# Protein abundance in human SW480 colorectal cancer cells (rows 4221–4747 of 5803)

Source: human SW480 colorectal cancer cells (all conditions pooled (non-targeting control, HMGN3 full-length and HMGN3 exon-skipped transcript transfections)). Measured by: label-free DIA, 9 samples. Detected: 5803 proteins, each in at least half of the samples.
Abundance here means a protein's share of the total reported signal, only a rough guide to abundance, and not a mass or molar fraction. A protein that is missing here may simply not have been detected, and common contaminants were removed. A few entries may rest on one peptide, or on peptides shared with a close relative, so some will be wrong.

gene	description	share (ppm)
LAMC2	Laminin subunit gamma-2	20
RAB9A	Ras-related protein Rab-9A	20
METTL2B	tRNA N(3)-cytidine methyltransferase METTL2B	20
ZMYND11	Zinc finger MYND domain-containing protein 11	20
BPHL	Serine hydrolase BPHL	20
ATAD2	ATPase family AAA domain-containing protein 2	20
NSD2	Histone-lysine N-methyltransferase NSD2	20
MCM3AP	Germinal-center associated nuclear protein	20
AAMDC	Mth938 domain-containing protein	20
NAGPA	N-acetylglucosamine-1-phosphodiester alpha-N-acetylglucosaminidase	20
TMEM181	Transmembrane protein 181	20
FAM120B	Constitutive coactivator of peroxisome proliferator-activated receptor gamma	20
TSEN2	tRNA-splicing endonuclease subunit Sen2	20
NSMCE2	E3 SUMO-protein ligase NSE2	20
EME1	Structure-specific endonuclease subunit EME1	20
WASHC5	WASH complex subunit 5	20
RAB3GAP1	Rab3 GTPase-activating protein catalytic subunit	20
ZC3H7B	Zinc finger CCCH domain-containing protein 7B	19
DUSP23	Dual specificity protein phosphatase 23	19
PDE4DIP	Myomegalin	19
LRATD2	Protein LRATD2	19
COG7	Conserved oligomeric Golgi complex subunit 7	19
TRMT5	tRNA (guanine(37)-N(1))-methyltransferase	19
AACS	Acetoacetyl-CoA synthetase	19
BAG5	BAG family molecular chaperone regulator 5	19
IQGAP3	Ras GTPase-activating-like protein IQGAP3	19
CCNB1	G2/mitotic-specific cyclin-B1	19
COQ3	Ubiquinone biosynthesis O-methyltransferase, mitochondrial	19
NDC80	Kinetochore protein NDC80 homolog	19
GTF2A2	Transcription initiation factor IIA subunit 2	19
ASF1B	Histone chaperone ASF1B	19
FBXO28	F-box only protein 28	19
SMTN	Smoothelin	19
VPS18	Vacuolar protein sorting-associated protein 18 homolog	19
MIOS	GATOR2 complex protein MIOS	19
PIK3R4	Phosphoinositide 3-kinase regulatory subunit 4	19
CDCA3	Cell division cycle-associated protein 3	19
MAPT	Microtubule-associated protein tau	19
SNX25	Sorting nexin-25	19
PACC1	Proton-activated chloride channel	19
ANAPC5	Anaphase-promoting complex subunit 5	19
SNX8	Sorting nexin-8	19
SLC4A2	Anion exchange protein 2	19
FARS2	Phenylalanine--tRNA ligase, mitochondrial	19
NEMF	Ribosome quality control complex subunit NEMF	19
TTC7A	Tetratricopeptide repeat protein 7A	19
RABAC1	Prenylated Rab acceptor protein 1	19
ZNF292	Zinc finger protein 292	19
RABL3	Rab-like protein 3	19
NFAT5	Nuclear factor of activated T-cells 5	19
RP9	Retinitis pigmentosa 9 protein	19
RRM2B	Ribonucleoside-diphosphate reductase subunit M2 B	19
TMTC3	Protein O-mannosyl-transferase TMTC3	19
ENPP4	Bis(5'-adenosyl)-triphosphatase ENPP4	19
JTB	Protein JTB	19
ATAD5	ATPase family AAA domain-containing protein 5	19
MAN1A1	Mannosyl-oligosaccharide 1,2-alpha-mannosidase IA	19
MED21	Mediator of RNA polymerase II transcription subunit 21	19
PKMYT1	Membrane-associated tyrosine- and threonine-specific cdc2-inhibitory kinase	19
WDR13	WD repeat-containing protein 13	19
GTF2IRD1	General transcription factor II-I repeat domain-containing protein 1	19
EPS15L1	Epidermal growth factor receptor substrate 15-like 1	19
AFF1	AF4/FMR2 family member 1	19
CHCHD1	Small ribosomal subunit protein mS37	19
TTC37		19
TMEM63B	Mechanosensitive cation channel TMEM63B	19
GPATCH1	G patch domain-containing protein 1	19
SDR39U1	Epimerase family protein SDR39U1	19
WASHC4	WASH complex subunit 4	19
ECT2	Protein ECT2	19
HMMR	Hyaluronan mediated motility receptor	19
TXNL4A	Thioredoxin-like protein 4A	19
EYA3	Protein phosphatase EYA3	19
PNISR	Arginine/serine-rich protein PNISR	19
RANBP10	Ran-binding protein 10	19
MUC13	Mucin-13	19
YIPF4	Protein YIPF4	19
RFX5	DNA-binding protein RFX5	19
STK3	Serine/threonine-protein kinase 3	19
ZNF592	Zinc finger protein 592	19
SERINC3	Serine incorporator 3	19
CBL	E3 ubiquitin-protein ligase CBL	19
SCYL1	N-terminal kinase-like protein	19
MT-ND5	NADH-ubiquinone oxidoreductase chain 5	19
ROCK1	Rho-associated protein kinase 1	19
ORC4	Origin recognition complex subunit 4	19
ATXN1	Ataxin-1	19
WDR48	WD repeat-containing protein 48	19
SIN3B	Paired amphipathic helix protein Sin3b	19
CHST11	Carbohydrate sulfotransferase 11	19
DCK	Deoxycytidine kinase	19
UBFD1	Ubiquitin domain-containing protein UBFD1	19
CIP2A	Protein CIP2A	19
PAXIP1	PAX-interacting protein 1	19
GBF1	Golgi-specific brefeldin A-resistance guanine nucleotide exchange factor 1	18
RAP1A	Ras-related protein Rap-1A	18
MAP7D1	MAP7 domain-containing protein 1	18
GXYLT1	Glucoside xylosyltransferase 1	18
PRPSAP1	Phosphoribosyl pyrophosphate synthase-associated protein 1	18
TTYH3	Protein tweety homolog 3	18
LGMN	Legumain	18
MOSPD2	Motile sperm domain-containing protein 2	18
LSM1	U6 snRNA-associated Sm-like protein LSm1	18
SLC17A5	Sialin	18
ESPN	Espin	18
GIGYF1	GRB10-interacting GYF protein 1	18
UIMC1	BRCA1-A complex subunit RAP80	18
NF1	Neurofibromin	18
TOP3A	DNA topoisomerase 3-alpha	18
ASCC3	Activating signal cointegrator 1 complex subunit 3	18
ZNF598	E3 ubiquitin-protein ligase ZNF598	18
SPG7	Mitochondrial inner membrane m-AAA protease component paraplegin	18
HPS6	BLOC-2 complex member HPS6	18
RTKN	Rhotekin	18
CDCA7L	Cell division cycle-associated 7-like protein	18
MFSD1	Lysosomal dipeptide transporter MFSD1	18
TNPO3	Transportin-3	18
NOL4L	Nucleolar protein 4-like	18
CEBPZOS	Protein CEBPZOS	18
TRMT61B	tRNA (adenine(58)-N(1))-methyltransferase, mitochondrial	18
TOR4A	Torsin-4A	18
BTAF1	TATA-binding protein-associated factor 172	18
EHBP1L1	EH domain-binding protein 1-like protein 1	18
ERI3	ERI1 exoribonuclease 3	18
NUTF2	Nuclear transport factor 2	18
ZNF318	Zinc finger protein 318	18
DHPS	Deoxyhypusine synthase	18
MTFR1	Mitochondrial fission regulator 1	18
HECTD3	E3 ubiquitin-protein ligase HECTD3	18
CCDC120	Coiled-coil domain-containing protein 120	18
CDCA2	Cell division cycle-associated protein 2	18
RFX1	MHC class II regulatory factor RFX1	18
RECQL4	ATP-dependent DNA helicase Q4	18
ACTR8	Actin-related protein 8	18
NTHL1	Endonuclease III-like protein 1	18
TRPT1	tRNA 2'-phosphotransferase 1	18
TCF20	Transcription factor 20	18
IPO8	Importin-8	18
TIMM8A	Mitochondrial import inner membrane translocase subunit Tim8 A	18
CETN3	Centrin-3	18
CMPK1	UMP-CMP kinase	18
ELMOD2	ELMO domain-containing protein 2	18
SPNS1	Protein spinster homolog 1	18
SORBS2	Sorbin and SH3 domain-containing protein 2	18
SUDS3	Sin3 histone deacetylase corepressor complex component SDS3	18
CROT	Peroxisomal carnitine O-octanoyltransferase	18
ARHGEF16	Rho guanine nucleotide exchange factor 16	18
PCLAF	PCNA-associated factor	18
IRS2	Insulin receptor substrate 2	18
SPAST	Spastin	18
SAMD1	Sterile alpha motif domain-containing protein 1	18
SYNRG	Synergin gamma	18
RNASEH1	Ribonuclease H1	18
SLC25A22	Mitochondrial glutamate carrier 1	18
GRK2	Beta-adrenergic receptor kinase 1	18
ING4	Inhibitor of growth protein 4	18
ZNF316	Zinc finger protein 316	18
CLCN2	Chloride channel protein 2	18
FKRP	Ribitol 5-phosphate transferase FKRP	18
RPE	Ribulose-phosphate 3-epimerase	18
PTDSS1	Phosphatidylserine synthase 1	18
TUBGCP2	Gamma-tubulin complex component 2	18
ZDHHC2	Palmitoyltransferase ZDHHC2	18
PIEZO1	Piezo-type mechanosensitive ion channel component 1	18
VANGL1	Vang-like protein 1	18
SIPA1L1	Signal-induced proliferation-associated 1-like protein 1	18
CIAO2A	Cytosolic iron-sulfur assembly component 2A	18
FAM177A1	Protein FAM177A1	18
IL6ST	Interleukin-6 receptor subunit beta	18
LRSAM1	E3 ubiquitin-protein ligase LRSAM1	17
SMC6	Structural maintenance of chromosomes protein 6	17
PARS2	Probable proline--tRNA ligase, mitochondrial	17
PALLD	Palladin	17
TUBGCP3	Gamma-tubulin complex component 3	17
Chymotrypsinogen		17
GPC4	Glypican-4	17
CEP170B	Centrosomal protein of 170 kDa protein B	17
ACP6	Lysophosphatidic acid phosphatase type 6	17
CRELD2	Protein disulfide isomerase CRELD2	17
FNTA	Protein farnesyltransferase/geranylgeranyltransferase type-1 subunit alpha	17
USP47	Ubiquitin carboxyl-terminal hydrolase 47	17
PAX6	Paired box protein Pax-6	17
USP20	Ubiquitin carboxyl-terminal hydrolase 20	17
NDUFAF5	Arginine-hydroxylase NDUFAF5, mitochondrial	17
SZRD1	SUZ RNA-binding domain-containing	17
ARFGEF2	Brefeldin A-inhibited guanine nucleotide-exchange protein 2	17
CDC42BPB	Serine/threonine-protein kinase MRCK beta	17
PTPN3	Tyrosine-protein phosphatase non-receptor type 3	17
CWF19L1	CWF19-like protein 1	17
MT-ATP8	ATP synthase F(0) complex subunit 8	17
ACAD11	Acyl-CoA dehydrogenase family member 11	17
FHL1	Four and a half LIM domains protein 1	17
FBXO38	F-box only protein 38	17
TSEN34	tRNA-splicing endonuclease subunit Sen34	17
WASHC3	WASH complex subunit 3	17
GTSE1	G2 and S phase-expressed protein 1	17
FBXL18	F-box/LRR-repeat protein 18	17
SSNA1	Microtubule nucleation factor SSNA1	17
RLBP1	Retinaldehyde-binding protein 1	17
PHF8	Histone lysine demethylase PHF8	17
ZNF830	Zinc finger protein 830	17
PPP1R12C	Protein phosphatase 1 regulatory subunit 12C	17
CTU1	Cytoplasmic tRNA 2-thiolation protein 1	17
ACTR5	Actin-related protein 5	17
COMMD3	COMM domain-containing protein 3	17
MOCS3	Adenylyltransferase and sulfurtransferase MOCS3	17
TAF4	Transcription initiation factor TFIID subunit 4	17
TIGAR	Fructose-2,6-bisphosphatase TIGAR	17
OGDHL	2-oxoglutarate dehydrogenase-like, mitochondrial	17
KLHL7	Kelch-like protein 7	17
LENG1	Leukocyte receptor cluster member 1	17
AKAP17A	A-kinase anchor protein 17A	17
C15orf40	UPF0235 protein C15orf40	17
RABGGTA	Geranylgeranyl transferase type-2 subunit alpha	17
SMPD1	Sphingomyelin phosphodiesterase	17
PSMB3	Proteasome subunit beta type-3	17
MYL6B	Myosin light chain 6B	17
ODR4	Protein odr-4 homolog	17
SNX18	Sorting nexin-18	17
OSBPL5	Oxysterol-binding protein-related protein 5	17
NOPCHAP1	NOP protein chaperone 1	17
PIGO	GPI ethanolamine phosphate transferase 3, catalytic subunit	17
FAM83D	Protein FAM83D	17
ACADS	Short-chain specific acyl-CoA dehydrogenase, mitochondrial	17
FIGNL1	Fidgetin-like protein 1	17
RBM45	RNA-binding protein 45	17
ADARB1	Double-stranded RNA-specific editase 1	17
GABPB1	GA-binding protein subunit beta-1	17
MACO1	Macoilin	17
PRKAR1B	cAMP-dependent protein kinase type I-beta regulatory subunit	17
DDX55	ATP-dependent RNA helicase DDX55	17
XPO4	Exportin-4	17
CIAO3	Cytosolic iron-sulfur assembly component 3	17
USP8	Ubiquitin carboxyl-terminal hydrolase 8	17
PSMG3	Proteasome assembly chaperone 3	17
POP7	Ribonuclease P protein subunit p20	17
SDSL	Serine dehydratase-like	17
RAD51AP1	RAD51-associated protein 1	17
DUSP3	Dual specificity protein phosphatase 3	17
USP24	Ubiquitin carboxyl-terminal hydrolase 24	17
NOL12	Nucleolar protein 12	17
OGFOD3	2-oxoglutarate and iron-dependent oxygenase domain-containing protein 3	17
CNEP1R1	Nuclear envelope phosphatase-regulatory subunit 1	17
MICU1	Calcium uptake protein 1, mitochondrial	17
TANC1	Protein TANC1	17
PINX1	PIN2/TERF1-interacting telomerase inhibitor 1	17
REEP3	Receptor expression-enhancing protein 3	17
RGPD6		17
HID1	Protein HID1	17
CSRP2	Cysteine and glycine-rich protein 2	17
GTF2H1	General transcription factor IIH subunit 1	17
RBPJ	Recombining binding protein suppressor of hairless	17
B4GAT1	Beta-1,4-glucuronyltransferase 1	17
GALT	Galactose-1-phosphate uridylyltransferase	17
TMEM237	Transmembrane protein 237	17
GAS6	Growth arrest-specific protein 6	17
SLC33A1	Acetyl-coenzyme A transporter 1	17
BICD2	Protein bicaudal D homolog 2	17
SLAIN2	SLAIN motif-containing protein 2	17
MTERF4	Transcription termination factor 4, mitochondrial	17
RETSAT	All-trans-retinol 13,14-reductase	17
TINAGL1	Tubulointerstitial nephritis antigen-like	17
RXRB	Retinoic acid receptor RXR-beta	17
GPSM2	G-protein-signaling modulator 2	17
CRLF3	Cytokine receptor-like factor 3	17
GSDMD	Gasdermin-D	17
CLASRP	CLK4-associating serine/arginine rich protein	17
PLBD1	Phospholipase B-like 1	17
DERL2	Derlin-2	16
KIAA1143	Uncharacterized protein KIAA1143	16
BANP	Protein BANP	16
ERCC6		16
ABCB6	ATP-binding cassette sub-family B member 6	16
VAV2	Guanine nucleotide exchange factor VAV2	16
RSRC1	Serine/Arginine-related protein 53	16
TGFBR1	TGF-beta receptor type-1	16
UBE2C	Ubiquitin-conjugating enzyme E2 C	16
SERPINB5	Serpin B5	16
PPP6R1	Serine/threonine-protein phosphatase 6 regulatory subunit 1	16
ACD	Adrenocortical dysplasia protein homolog	16
PRKAG1	5'-AMP-activated protein kinase subunit gamma-1	16
C6orf132	Uncharacterized protein C6orf132	16
ALDH1L1	Cytosolic 10-formyltetrahydrofolate dehydrogenase	16
MIA2	Melanoma inhibitory activity protein 2	16
KLC2	Kinesin light chain 2	16
OFD1	Centriole and centriolar satellite protein OFD1	16
ELMO3	Engulfment and cell motility protein 3	16
CGREF1	Cell growth regulator with EF hand domain protein 1	16
NFYA	Nuclear transcription factor Y subunit alpha	16
IGFBP2	Insulin-like growth factor-binding protein 2	16
AP1M2	AP-1 complex subunit mu-2	16
SLC7A6OS	Probable RNA polymerase II nuclear localization protein SLC7A6OS	16
STAM2	Signal transducing adapter molecule 2	16
FLNC	Filamin-C	16
RYBP	RING1 and YY1-binding protein	16
RWDD4	RWD domain-containing protein 4	16
CORO2A	Coronin-2A	16
FASTKD1	FAST kinase domain-containing protein 1, mitochondrial	16
LSM14B	Protein LSM14 homolog B	16
OTUD4	OTU domain-containing protein 4	16
ATF7	Cyclic AMP-dependent transcription factor ATF-7	16
GLB1L2	Beta-galactosidase-1-like protein 2	16
HEBP2	Heme-binding protein 2	16
RNGTT	mRNA-capping enzyme	16
RERE	Arginine-glutamic acid dipeptide repeats protein	16
ZNHIT2	Zinc finger HIT domain-containing protein 2	16
DNAJC16	DnaJ homolog subfamily C member 16	16
ZNF574	Zinc finger protein 574	16
LYN	Tyrosine-protein kinase Lyn	16
PPP1R35	Protein phosphatase 1 regulatory subunit 35	16
FERMT1	Fermitin family homolog 1	16
ATG3	Ubiquitin-like-conjugating enzyme ATG3	16
TBC1D22A	TBC1 domain family member 22A	16
LRRN4	Leucine-rich repeat neuronal protein 4	16
ZFC3H1	Zinc finger C3H1 domain-containing protein	16
ZFYVE26	Zinc finger FYVE domain-containing protein 26	16
TOM1	Target of Myb1 membrane trafficking protein	16
VPS13D	Intermembrane lipid transfer protein VPS13D	16
LMTK2	Serine/threonine-protein kinase LMTK2	16
PSMD10	26S proteasome non-ATPase regulatory subunit 10	16
LMBRD2	G-protein coupled receptor-associated protein LMBRD2	16
ACBD5	Acyl-CoA-binding domain-containing protein 5	16
VRK2	Serine/threonine-protein kinase VRK2	16
OXER1	Oxoeicosanoid receptor 1	16
OSGEPL1	tRNA N6-adenosine threonylcarbamoyltransferase, mitochondrial	16
TEFM	Transcription elongation factor, mitochondrial	16
CAVIN1	Caveolae-associated protein 1	16
AP3M1	AP-3 complex subunit mu-1	16
CTCF	Transcriptional repressor CTCF	16
PPP4R1	Serine/threonine-protein phosphatase 4 regulatory subunit 1	16
CCDC9B	Coiled-coil domain-containing protein 9B	16
ISYNA1	Inositol-3-phosphate synthase 1	16
EPHB3	Ephrin type-B receptor 3	16
ADAM19	Disintegrin and metalloproteinase domain-containing protein 19	16
ALG2	Alpha-1,3/1,6-mannosyltransferase ALG2	16
EIF4ENIF1	Eukaryotic translation initiation factor 4E transporter	16
TUBB2A	Tubulin beta-2A chain	16
PKIG	cAMP-dependent protein kinase inhibitor gamma	16
NDE1	Nuclear distribution protein nudE homolog 1	16
RABGGTB	Geranylgeranyl transferase type-2 subunit beta	16
BSPRY	B box and SPRY domain-containing protein	16
STAT3	Signal transducer and activator of transcription 3	16
COX18	Cytochrome c oxidase assembly protein COX18, mitochondrial	16
HAUS6	HAUS augmin-like complex subunit 6	16
CSNK1E	Casein kinase I isoform epsilon	16
STAM	Signal transducing adapter molecule 1	16
TRUB2	Pseudouridylate synthase TRUB2, mitochondrial	16
CLCN3	H(+)/Cl(-) exchange transporter 3	16
PPDPF	Pancreatic progenitor cell differentiation and proliferation factor	16
HABP4	Intracellular hyaluronan-binding protein 4	16
GABARAP	Gamma-aminobutyric acid receptor-associated protein	16
BLOC1S3	Biogenesis of lysosome-related organelles complex 1 subunit 3	16
IGF1R	Insulin-like growth factor 1 receptor	16
KLC3	Kinesin light chain 3	16
GPR180	Integral membrane protein GPR180	16
MRFAP1	MORF4 family-associated protein 1	16
KALRN	Kalirin	16
PBX2	Pre-B-cell leukemia transcription factor 2	16
ZCCHC17	Zinc finger CCHC domain-containing protein 17	16
SMN2		16
C2CD2L	Phospholipid transfer protein C2CD2L	16
DHX57	Putative ATP-dependent RNA helicase DHX57	16
PIGU	GPI-anchor transamidase component PIGU	16
CDC42BPA	Serine/threonine-protein kinase MRCK alpha	15
CDK5	Cyclin-dependent kinase 5	15
RABGAP1	Rab GTPase-activating protein 1	15
ATXN2	Ataxin-2	15
OSTF1	Osteoclast-stimulating factor 1	15
GPHN	Gephyrin	15
RASAL1	RasGAP-activating-like protein 1	15
VPS50	Syndetin	15
ROR2	Tyrosine-protein kinase transmembrane receptor ROR2	15
DIP2B	Disco-interacting protein 2 homolog B	15
CTPS2	CTP synthase 2	15
PDXP	Chronophin	15
ACYP1	Acylphosphatase-1	15
MAP7D3	MAP7 domain-containing protein 3	15
XPNPEP1	Xaa-Pro aminopeptidase 1	15
TMBIM1	Protein lifeguard 3	15
SAAL1	Protein SAAL1	15
PIP4K2B	Phosphatidylinositol 5-phosphate 4-kinase type-2 beta	15
AGO2	Protein argonaute-2	15
MANBAL	Protein MANBAL	15
RBM19	Probable RNA-binding protein 19	15
ZCCHC9	Zinc finger CCHC domain-containing protein 9	15
GINS4	DNA replication complex GINS protein SLD5	15
MINDY1	Ubiquitin carboxyl-terminal hydrolase MINDY-1	15
ARRB2	Beta-arrestin-2	15
TFPT	TCF3 fusion partner	15
SLC38A7	Sodium-coupled neutral amino acid transporter 7	15
SEMA3B	Semaphorin-3B	15
PHACTR4	Phosphatase and actin regulator 4	15
ME3	NADP-dependent malic enzyme, mitochondrial	15
ANAPC4	Anaphase-promoting complex subunit 4	15
SUSD6	Sushi domain-containing protein 6	15
TTC27	Tetratricopeptide repeat protein 27	15
TMEM184C	Transmembrane protein 184C	15
ELL2	RNA polymerase II elongation factor ELL2	15
MIER1	Mesoderm induction early response protein 1	15
NCKIPSD	NCK-interacting protein with SH3 domain	15
EPN2	Epsin-2	15
CNOT11	CCR4-NOT transcription complex subunit 11	15
MT-ND3	NADH-ubiquinone oxidoreductase chain 3	15
BAG4	BAG family molecular chaperone regulator 4	15
ARFRP1	ADP-ribosylation factor-related protein 1	15
PANK4	4'-phosphopantetheine phosphatase	15
KIF14	Kinesin-like protein KIF14	15
ANKIB1	Ankyrin repeat and IBR domain-containing protein 1	15
MIB1	E3 ubiquitin-protein ligase MIB1	15
DOHH	Deoxyhypusine hydroxylase	15
TTC4	Tetratricopeptide repeat protein 4	15
BAP1	Ubiquitin carboxyl-terminal hydrolase BAP1	15
TGFBRAP1	Transforming growth factor-beta receptor-associated protein 1	15
JUND	Transcription factor JunD	15
ITGB1BP1	Integrin beta-1-binding protein 1	15
SLBP	Histone RNA hairpin-binding protein	15
RXRA	Retinoic acid receptor RXR-alpha	15
PECR	Peroxisomal trans-2-enoyl-CoA reductase	15
ATP2C1	Calcium-transporting ATPase type 2C member 1	15
FLVCR1	Choline/ethanolamine transporter FLVCR1	15
METTL13	eEF1A lysine and N-terminal methyltransferase	15
BMP2K	BMP-2-inducible protein kinase	15
PDRG1	p53 and DNA damage-regulated protein 1	15
PPP1R21	Protein phosphatase 1 regulatory subunit 21	15
ZNF384	Zinc finger protein 384	15
MTLN	Mitoregulin	15
SACS	Sacsin	15
SP3	Transcription factor Sp3	15
TSR2	Pre-rRNA-processing protein TSR2 homolog	15
RPL26L1	Ribosomal protein uL24-like	15
EPS8	Epidermal growth factor receptor kinase substrate 8	15
OXSM	3-oxoacyl-[acyl-carrier-protein] synthase, mitochondrial	15
NISCH	Nischarin	15
MINK1	Misshapen-like kinase 1	15
PDLIM3	PDZ and LIM domain protein 3	15
BCAR3	Breast cancer anti-estrogen resistance protein 3	15
VPS16	Vacuolar protein sorting-associated protein 16 homolog	15
CAAP1	Caspase activity and apoptosis inhibitor 1	15
CSNK2A1	Casein kinase II subunit alpha	15
GPN1	GPN-loop GTPase 1	15
TCAF1	TRPM8 channel-associated factor 1	15
TBC1D23	TBC1 domain family member 23	15
TAF8	Transcription initiation factor TFIID subunit 8	15
RAB11A	Ras-related protein Rab-11A	15
UBE2E1	Ubiquitin-conjugating enzyme E2 E1	15
CXXC1	CXXC-type zinc finger protein 1	15
MAOA	Amine oxidase [flavin-containing] A	15
PLD1	Phospholipase D1	15
METTL15	12S rRNA N(4)-cytidine methyltransferase METTL15	15
ARHGAP32	Rho GTPase-activating protein 32	15
CHCHD7	Coiled-coil-helix-coiled-coil-helix domain-containing protein 7	15
DYNLL2	Dynein light chain 2, cytoplasmic	15
FAM234B	Protein FAM234B	15
C19orf47	Uncharacterized protein C19orf47	15
KIDINS220	Kinase D-interacting substrate of 220 kDa	15
MYCBP2	E3 ubiquitin-protein ligase MYCBP2	15
PHF1	PHD finger protein 1	15
ELL	RNA polymerase II elongation factor ELL	15
C7orf25	UPF0415 protein C7orf25	15
STRC	Stereocilin	15
CHD3	Chromodomain-helicase-DNA-binding protein 3	15
HIF1AN	Hypoxia-inducible factor 1-alpha inhibitor	15
GSTT1	Glutathione S-transferase theta-1	15
PRKACB	cAMP-dependent protein kinase catalytic subunit beta	15
ARL15	ADP-ribosylation factor-like protein 15	15
RALGAPA2	Ral GTPase-activating protein subunit alpha-2	15
ZNF281	Zinc finger protein 281	15
CKAP2L	Cytoskeleton-associated protein 2-like	15
MAGI1	Membrane-associated guanylate kinase, WW and PDZ domain-containing protein 1	15
SLC9A7	Sodium/hydrogen exchanger 7	15
GLT8D1	Glycosyltransferase 8 domain-containing protein 1	14
ALDH3B1	Aldehyde dehydrogenase family 3 member B1	14
CMTM4	CKLF-like MARVEL transmembrane domain-containing protein 4	14
OGFOD1	Prolyl 3-hydroxylase OGFOD1	14
SPINDOC	Spindlin interactor and repressor of chromatin-binding protein	14
HINT3	Adenosine 5'-monophosphoramidase HINT3	14
TMEM59	Transmembrane protein 59	14
PRKCI	Protein kinase C iota type	14
HBS1L	HBS1-like protein	14
TFDP1	Transcription factor Dp-1	14
PCDH1	Protocadherin-1	14
SPATA5		14
NT5DC1	5'-nucleotidase domain-containing protein 1	14
PDE6D	Retinal rod rhodopsin-sensitive cGMP 3',5'-cyclic phosphodiesterase subunit delta	14
COL13A1	Collagen alpha-1(XIII) chain	14
MYO15B	Unconventional myosin-XVB	14
CUTA	Protein CutA	14
LAMA3	Laminin subunit alpha-3	14
GPRIN1	G protein-regulated inducer of neurite outgrowth 1	14
WDR76	WD repeat-containing protein 76	14
SEC14L4	SEC14-like protein 4	14
AGMAT	Guanidino acid hydrolase, mitochondrial	14
NUDT9	ADP-ribose pyrophosphatase, mitochondrial	14
AAR2	Protein AAR2 homolog	14
HTT	Huntingtin	14
DERA	Deoxyribose-phosphate aldolase	14
ABRAXAS2	BRISC complex subunit Abraxas 2	14
NAA30	N-alpha-acetyltransferase 30	14
PLCG1	1-phosphatidylinositol 4,5-bisphosphate phosphodiesterase gamma-1	14
TRIM27	Zinc finger protein RFP	14
CEP55	Centrosomal protein of 55 kDa	14
GPX4	Phospholipid hydroperoxide glutathione peroxidase GPX4	14
BLOC1S5	Biogenesis of lysosome-related organelles complex 1 subunit 5	14
SFT2D3	Vesicle transport protein SFT2C	14
HIP1R	Huntingtin-interacting protein 1-related protein	14
KDM5A	Lysine-specific demethylase 5A	14
USP15	Ubiquitin carboxyl-terminal hydrolase 15	14
MAK16	Protein MAK16 homolog	14
TIA1	Cytotoxic granule associated RNA binding protein TIA1	14
RNF13	E3 ubiquitin-protein ligase RNF13	14
KIF20B	Kinesin-like protein KIF20B	14
TDP2	Tyrosyl-DNA phosphodiesterase 2	14
OXLD1	Oxidoreductase-like domain-containing protein 1	14
ZFYVE16	Zinc finger FYVE domain-containing protein 16	14
ZAP70	Tyrosine-protein kinase ZAP-70	14
WDR6	tRNA (34-2'-O)-methyltransferase regulator WDR6	14
PPTC7	Protein phosphatase PTC7 homolog	14
ERCC6L	DNA excision repair protein ERCC-6-like	14
CREBBP	CREB-binding protein	14
EMSY	BRCA2-interacting transcriptional repressor EMSY	14
MYO19	Unconventional myosin-XIX	14
MISP3	Uncharacterized protein MISP3	14
EFNB3	Ephrin-B3	14
FABP3	Fatty acid-binding protein, heart	14
ANKRD11	Ankyrin repeat domain-containing protein 11	14
CAB39	Calcium-binding protein 39	14
UXS1	UDP-glucuronic acid decarboxylase 1	14